Malate dehydrogenase (LOC107917747), Gossypium hirsutum

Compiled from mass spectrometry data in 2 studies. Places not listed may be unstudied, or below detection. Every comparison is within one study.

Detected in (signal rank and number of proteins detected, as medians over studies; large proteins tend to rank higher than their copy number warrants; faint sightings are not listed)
* pollen, tetrad stage — no. 200 of 4400 (1 study)
* mature pollen — no. 220 of 4400 (1 study)
* anther — no. 230 of 3100 (1 study)
* pollen, binucleate microspore stage — no. 300 of 4500 (1 study)
* pollen, uninucleate microspore stage — no. 370 of 4400 (1 study)
* pollen — no. 260 of 810 (1 study)
* leaf — no. 520 of 3000 (1 study)